TCDM_03814 Uncharacterized protein in Trypanosoma cruzi [V5B310]

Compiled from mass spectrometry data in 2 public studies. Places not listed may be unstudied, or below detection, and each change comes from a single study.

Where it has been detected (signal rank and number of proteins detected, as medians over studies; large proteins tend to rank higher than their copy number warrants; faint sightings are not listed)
• cultured cells	rank 2200 of 3500 (2 studies, 1800 to 2600)

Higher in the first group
• metacyclic trypomastigotes vs epimastigotes, in Trypanosoma cruzi Sylvio X10 metacyclic trypomastigotes purified from culture vs Trypanosoma cruzi Sylvio X10 epimastigotes from axenic culture: 4.6x (n=4)
• cell-derived trypomastigotes vs epimastigotes, in Trypanosoma cruzi Sylvio X10 cell culture-derived trypomastigotes from infected H9-C2 cardiomyocyte cultures vs Trypanosoma cruzi Sylvio X10 epimastigotes from axenic culture: 3.8x (n=4)